Apoe (Apolipoprotein E) in Mus musculus (entries 1 to 249 of 498)

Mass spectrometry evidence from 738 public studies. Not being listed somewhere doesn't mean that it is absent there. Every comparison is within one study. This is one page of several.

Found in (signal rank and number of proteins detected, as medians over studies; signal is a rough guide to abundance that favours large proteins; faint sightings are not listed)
peritoneal macrophages: rank 9 of 6800 (1 study)
cerebrospinal fluid: rank 6 of 900 (8 studies, middle half 4 to 9)
peritoneal exudate cells: rank 43 of 4700 (1 study)
amniotic fluid: rank 16 of 530 (1 study)
ascites: rank 42 of 1500 (2 studies, 22 to 62)
reprogrammed hepatocytes: rank 75 of 3800 (1 study)
synovial fluid: rank 66 of 2000 (1 study)
blood plasma (Mus musculus with Candida albicans): rank 32 of 450 (1 study)
efferent mesenteric lymph: rank 29 of 350 (1 study)
blood plasma: rank 33 of 450 (20 studies, middle half 26 to 42)
urinary catheter (Mus musculus with Enterococcus faecalis): rank 23 of 140 (1 study)
blood serum: rank 43 of 350 (7 studies, 25 to 82)
cultured microglia: rank 200 of 7000 (1 study)
cortico-hippocampal neurons: rank 150 of 3800 (1 study)
cecal submucosal edema: rank 110 of 2100 (1 study)
afferent mesenteric lymph: rank 46 of 330 (1 study)
aorta: rank 160 of 2800 (6 studies, 78 to 710)
primary hepatocytes: rank 240 of 4900 (2 studies, 110 to 360)
cochlea: rank 120 of 1300 (1 study)
brain interstitial fluid: rank 81 of 510 (1 study)
subcutaneous white adipose tissue: rank 280 of 6100 (3 studies, 140 to 310)
mixed forebrain culture: rank 220 of 3300 (1 study)
astrocytes: rank 320 of 6800 (2 studies, 100 to 540)
pancreatic ductal adenocarcinoma xenograft (Homo sapiens with Mus musculus): rank 210 of 2800 (1 study)
humerus: rank 62 of 240 (1 study)
epididymal white adipose tissue: rank 280 of 4800 (5 studies, 110 to 650)
gonadal adipose tissue: rank 350 of 6400 (1 study)
thalamus: rank 320 of 5200 (2 studies, 320 to 330)
gonadal white adipose tissue: rank 150 of 1000 (1 study)
hepatocytes: rank 300 of 3900 (5 studies, 92 to 890)
liver: rank 310 of 4300 (99 studies, middle half 210 to 450)
hippocampal neurons: rank 410 of 7300 (2 studies, 370 to 440)
thoracic aorta: rank 430 of 7900 (1 study)
preosteoclasts: rank 380 of 5600 (1 study)
dorsal root ganglion: rank 470 of 7900 (3 studies, 450 to 660)
peritoneal fluid: rank 69 of 160 (1 study)
kidney (Mus musculus with Mouse kidney parvovirus): rank 260 of 2100 (1 study)
spinal cord macrophages: rank 520 of 8400 (1 study)
gonadal white adipocytes: rank 520 of 7600 (1 study)
peritoneal mast cells: rank 410 of 4700 (1 study)
frontal cortex: rank 400 of 4200 (3 studies, 260 to 670)
lung tumor: rank 460 of 5000 (2 studies, 360 to 550)
hypothalamus: rank 410 of 3900 (9 studies, middle half 360 to 430)
ovary: rank 560 of 6900 (2 studies, 330 to 790)
hippocampus: rank 440 of 4100 (48 studies, middle half 320 to 580)
cerebral microvessels: rank 340 of 2300 (1 study)
right atrium: rank 530 of 5500 (2 studies, 220 to 840)
feces (microbial community with Mus musculus): rank 200 of 750 (1 study)
cortex: rank 380 of 2500 (5 studies, 130 to 750)
visceral adipose tissue: rank 600 of 6300 (2 studies, 120 to 1100)
abscess interface (Mus musculus with Staphylococcus aureus): rank 360 of 2200 (1 study)
splenic red pulp macrophages: rank 620 of 6400 (1 study)
olfactory bulb: rank 470 of 3600 (3 studies, 440 to 680)
striatum: rank 540 of 4700 (11 studies, middle half 370 to 790)
brain: rank 530 of 4400 (46 studies, middle half 400 to 700)
left atrium: rank 580 of 5300 (2 studies, 250 to 920)
medial forebrain bundle: rank 310 of 1500 (1 study)
ventral mesencephalon: rank 320 of 1500 (1 study)
cardiac outflow tract: rank 660 of 6200 (1 study)
adipose tissue: rank 680 of 6500 (1 study)
mammary xenograft tumor (Homo sapiens with Mus musculus): rank 780 of 8100 (1 study)
BV-2 cells: rank 680 of 6000 (5 studies, 430 to 2900)
cerebral cortex: rank 580 of 4400 (16 studies, middle half 450 to 690)
neuroblastoma tumor: rank 800 of 8200 (2 studies, 520 to 1100)
skin: rank 450 of 2600 (4 studies, 130 to 660)
brainstem: rank 620 of 5000 (2 studies, 550 to 700)
subcutaneous adipose tissue: rank 700 of 6200 (2 studies, 170 to 1200)
thymus: rank 790 of 7900 (2 studies, 740 to 840)
kidney abscess (Mus musculus with Staphylococcus aureus): rank 420 of 2100 (1 study)
dorsal root ganglion macrophages: rank 400 of 1900 (1 study)
corpus callosum: rank 660 of 5100 (2 studies, 630 to 690)
Hepa 1-6 cells: rank 730 of 6100 (2 studies, 450 to 1000)
bronchoalveolar lavage fluid: rank 300 of 1100 (3 studies, 100 to 330)
paw skin: rank 780 of 6900 (2 studies, 640 to 930)
motor cortex: rank 430 of 2100 (1 study)
caudate putamen: rank 360 of 1500 (1 study)
urine: rank 240 of 620 (4 studies, 19 to 520)
cerebellum: rank 580 of 3500 (12 studies, middle half 280 to 620)
cornea: rank 320 of 1000 (2 studies, 310 to 320)
hepatocellular carcinoma tumor: rank 330 of 1100 (1 study)
diaphragm: rank 810 of 6100 (1 study)
spinal cord stem cell cultures: rank 730 of 4900 (1 study)
femur: rank 650 of 3700 (2 studies, 4 to 1300)
suprachiasmatic nucleus: rank 420 of 1500 (1 study)
kidney glomerulus: rank 1000 of 8800 (1 study)
cortical GFP-negative cells: rank 700 of 3900 (2 studies, 650 to 750)
kidney cortex: rank 470 of 1800 (1 study)
right ventricle: rank 780 of 4800 (4 studies, 340 to 1600)
lung: rank 810 of 5000 (21 studies, middle half 460 to 1100)
heart infarct border zone: rank 620 of 2900 (1 study)
midbrain: rank 830 of 5100 (1 study)
dentate gyrus: rank 720 of 3800 (2 studies, 180 to 1300)
back skin: rank 710 of 3600 (1 study)
cornea (Mus musculus with Homo sapiens): rank 340 of 830 (1 study)
aortic arch: rank 520 of 1900 (2 studies, 97 to 950)
spinal cord: rank 680 of 3300 (5 studies, 470 to 800)
medial prefrontal cortex: rank 590 of 2400 (1 study)
intestinal crypts: rank 750 of 3800 (2 studies, 580 to 910)
hippocampal CA pyramidal cell layer: rank 760 of 3800 (1 study)
cardiac endothelial cells: rank 580 of 2100 (1 study)
cortical cultures: rank 820 of 4200 (1 study)
circle of Willis: rank 800 of 4000 (1 study)
spleen: rank 1100 of 7000 (10 studies, middle half 860 to 1400)
forepaw: rank 760 of 3500 (1 study)
ileum: rank 1000 of 6100 (1 study)
tendon: rank 710 of 3000 (2 studies, 670 to 750)
nucleus accumbens: rank 540 of 1700 (4 studies, 320 to 630)
embryo: rank 970 of 5400 (2 studies, 520 to 1400)
sciatic nerve: rank 980 of 5500 (6 studies, 190 to 1700)
heart: rank 770 of 3400 (36 studies, middle half 630 to 1000)
pulmonary artery smooth muscle cells: rank 620 of 2200 (1 study)
prefrontal cortex: rank 1000 of 5600 (4 studies, 540 to 1500)
lacrimal gland: rank 510 of 1500 (1 study)
cortical astrocytes: rank 460 of 1200 (1 study)
liver sinusoidal endothelial cells: rank 1100 of 6500 (1 study)
bone marrow-derived macrophages: rank 1000 of 5600 (10 studies, middle half 700 to 2100)
heart left ventricle: rank 820 of 3500 (6 studies, 390 to 1000)
cortical neurons: rank 970 of 4800 (8 studies, middle half 340 to 1500)
brown adipose tissue: rank 860 of 3800 (12 studies, middle half 560 to 980)
brain endothelial cells: rank 920 of 4300 (5 studies, 760 to 2100)
left ventricle: rank 970 of 4700 (6 studies, 360 to 1500)
ventral tegmental area: rank 820 of 3200 (1 study)
microglia: rank 1100 of 6000 (9 studies, middle half 800 to 1300)
seminal vesicle: rank 340 of 560 (1 study)
saliva: rank 770 of 2700 (1 study)
kidney: rank 1100 of 5100 (27 studies, middle half 900 to 1400)
cultured hippocampal neurons: rank 1000 of 4400 (1 study)
hippocampal graft (Homo sapiens with Mus musculus): rank 1400 of 7600 (1 study)
dentate gyrus granule cell layer: rank 950 of 3700 (1 study)
forebrain: rank 1100 of 4700 (2 studies, 330 to 1800)
bone marrow monocytes: rank 1000 of 4100 (1 study)
glomerulus: rank 1000 of 4200 (5 studies, 260 to 2700)
cortical cultures (Mus musculus with Human alphaherpesvirus 1): rank 1000 of 4100 (1 study)
gastrocnemius muscle: rank 940 of 3400 (5 studies, 780 to 2300)
MII oocytes: rank 1200 of 5200 (2 studies, 980 to 1400)
bone marrow-derived dendritic cells: rank 820 of 2600 (1 study)
back skin dermis: rank 710 of 1900 (1 study)
sperm: rank 1100 of 4200 (3 studies, 880 to 1400)
primary neurons: rank 1200 of 5000 (2 studies, 360 to 2000)
proximal colon: rank 1300 of 5900 (1 study)
sublingual gland: rank 1100 of 3900 (1 study)
CGR8 cells: rank 1300 of 6000 (1 study)
liver-recruited macrophages: rank 1200 of 4600 (1 study)
intestine: rank 1400 of 6000 (4 studies, 620 to 1800)
late 2-cell embryo: rank 1300 of 5200 (2 studies, 800 to 1800)
inhibitory forebrain neurons: rank 1100 of 3800 (1 study)
bone marrow-derived dendritic cells (Mus musculus with Murine coronavirus): rank 900 of 2600 (1 study)
ear dermis: rank 790 of 2000 (1 study)
soleus muscle: rank 1200 of 4500 (6 studies, 480 to 2500)
late 1-cell embryo: rank 1300 of 5200 (2 studies, 980 to 1700)
pancreas: rank 1600 of 7400 (2 studies)
superior mesenteric artery: rank 920 of 2400 (1 study)
submandibular gland: rank 1200 of 3900 (1 study)
distal colon: rank 1500 of 6000 (1 study)
forebrain excitatory neurons: rank 1300 of 4700 (1 study)
prostate: rank 1100 of 3100 (2 studies, 570 to 1600)
hippocampal slice culture: rank 810 of 1800 (1 study)
stomach: rank 1700 of 7700 (3 studies, 1500 to 1800)
oocytes: rank 1200 of 3600 (5 studies, 270 to 4000)
bone marrow: rank 1400 of 4400 (4 studies, 810 to 1700)
pelvis: rank 1600 of 6100 (1 study)
head: rank 1600 of 5800 (1 study)
glomeruli: rank 2000 of 9700 (1 study)
colon (Mus musculus with Citrobacter rodentium): rank 1400 of 4700 (1 study)
neocortex: rank 1500 of 5100 (1 study)
pluripotent stem cells: rank 1800 of 7000 (1 study)
small intestine epithelium: rank 1500 of 4900 (1 study)
forearm bone: rank 1700 of 6400 (1 study)
gastruloids: rank 1500 of 5000 (1 study)
muscle: rank 1300 of 3500 (2 studies, 920 to 1600)
small mesenteric artery: rank 700 of 1100 (1 study)
skeletal muscle: rank 1200 of 3200 (14 studies, middle half 710 to 1700)
aortic root: rank 1100 of 2400 (1 study)
retina: rank 1500 of 4500 (12 studies, middle half 1300 to 1800)
Purkinje cells: rank 1100 of 2600 (1 study)
preMegE bone marrow progenitors: rank 1500 of 4200 (1 study)
embryo head: rank 2000 of 7400 (1 study)
rectus femoris muscle: rank 1200 of 2700 (1 study)
jejunum: rank 1800 of 5400 (3 studies, 1300 to 2200)
cecal contents (microbial community with Mus musculus): rank 1100 of 1800 (1 study)
morula: rank 1600 of 4300 (2 studies, 1100 to 2200)
immortalized macrophages: rank 1800 of 4900 (1 study)
blastocyst: rank 1700 of 4400 (3 studies, 1100 to 2200)
testis: rank 1900 of 5500 (8 studies, middle half 1500 to 2600)
large intestine: rank 2200 of 7300 (1 study)
bone marrow neutrophils: rank 1600 of 3700 (2 studies, 1400 to 1700)
intestinal epithelial cells: rank 2200 of 7300 (1 study)
peripheral nerve: rank 1400 of 2900 (1 study)
kidney tubules: rank 2100 of 6100 (2 studies, 1800 to 2400)
calvaria: rank 1800 of 4600 (1 study)
colon: rank 1600 of 3700 (10 studies, middle half 1400 to 1900)
tibialis anterior muscle: rank 1300 of 2400 (2 studies, 1100 to 1500)
embryonic stem cells: rank 1900 of 5000 (24 studies, middle half 1100 to 2200)
neural retina: rank 2200 of 6200 (2 studies, 1600 to 2800)
liver endothelial cells: rank 1800 of 4100 (1 study)
preCFU-E bone marrow progenitors: rank 1900 of 4400 (1 study)
small intestine: rank 2400 of 6900 (1 study)
bloodstream-form parasites (Trypanosoma brucei brucei with Mus musculus): rank 2100 of 5300 (1 study)
monocytic MDSCs: rank 1300 of 1900 (1 study)
oocytes and preimplantation embryos: rank 1500 of 2600 (1 study)
blood basophils: rank 1800 of 3700 (1 study)
lens: rank 1700 of 3200 (1 study)
pancreatic islets: rank 2300 of 5700 (4 studies, 850 to 3300)
nucleus pulposus: rank 2000 of 4300 (1 study)
neural stem cells: rank 1900 of 3600 (4 studies, 90 to 2100)
blood myeloid cells: rank 2400 of 6000 (1 study)
posterior presomitic mesoderm: rank 2800 of 7400 (1 study)
cecum: rank 2100 of 4200 (1 study)
somites: rank 2800 of 7500 (1 study)
quadriceps muscle: rank 2200 of 4200 (2 studies, 2100 to 2300)
colon epithelial cells: rank 2800 of 6800 (3 studies, 1200 to 3300)
full-grown oocytes: rank 2000 of 3400 (1 study)
cardiomyocytes: rank 2600 of 5800 (2 studies, 1600 to 3700)
gastric epithelial cells: rank 2300 of 4400 (1 study)
anterior presomitic mesoderm: rank 3000 of 7500 (1 study)
blood progenitor cells: rank 3200 of 8300 (1 study)
muscle-tendon junction: rank 2100 of 3400 (1 study)
colon epithelium (Mus musculus with Citrobacter rodentium): rank 2900 of 6300 (1 study)
B16 cells: rank 2800 of 5600 (1 study)
cortical neurons (Mus musculus with West Nile virus): rank 2800 of 4800 (1 study)
lung neutrophils: rank 2600 of 3800 (1 study)
embryonic cerebral cortex: rank 3300 of 6200 (2 studies, 3000 to 3700)
cancer-associated fibroblasts: rank 3500 of 5500 (1 study)
B16-F10 cells: rank 4400 of 7400 (1 study)
MH22a cells: rank 4300 of 6300 (1 study)

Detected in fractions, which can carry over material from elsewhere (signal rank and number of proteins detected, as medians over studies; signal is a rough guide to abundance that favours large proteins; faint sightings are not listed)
blood serum, VLDL: rank 1 of 960 (1 study)
hippocampus, senile plaques: rank 1 of 250 (1 study)
blood plasma, VLDL: rank 1 of 170 (1 study)
cortical cultures, culture medium: rank 4 of 2500 (1 study)
blood serum, LDL: rank 2 of 400 (1 study)
astrocytes, culture medium: rank 6 of 3400 (1 study)
blood serum, chylomicrons: rank 2 of 320 (1 study)
heart, amyloid fibrils: rank 2 of 310 (1 study)
reprogrammed hepatocytes, culture medium: rank 5 of 1700 (1 study)
cancer-associated fibroblasts, culture medium: rank 11 of 3400 (1 study)
primary hepatocytes, culture medium: rank 12 of 2900 (1 study)
spleen, amyloid fibrils: rank 2 of 77 (1 study)
B16-F1 cells, extracellular vesicles: rank 9 of 1500 (1 study)
blood serum, HDL: rank 6 of 610 (1 study)
B16-F10 cells, extracellular vesicles: rank 10 of 1400 (2 studies, 8 to 13)
blood serum, depleted of abundant proteins: rank 8 of 760 (4 studies, 2 to 35)
B16-F1R2 cells, extracellular vesicles: rank 14 of 1500 (1 study)
blood plasma, extracellular vesicles: rank 18 of 1500 (3 studies, 1 to 25)
mouse embryonic fibroblasts, extracellular vesicles: rank 9 of 380 (1 study)
blood plasma, extracellular vesicles (Mus musculus with Homo sapiens with Plasmodium vivax): rank 8 of 250 (1 study)
cerebrospinal fluid, depleted of abundant proteins: rank 8 of 220 (1 study)
blood serum, extracellular vesicles (Mus musculus with Leishmania infantum): rank 10 of 280 (1 study)
liver, post-nuclear supernatant: rank 40 of 3800 (1 study)
cardiac fibroblasts, culture medium: rank 4 of 34 (1 study)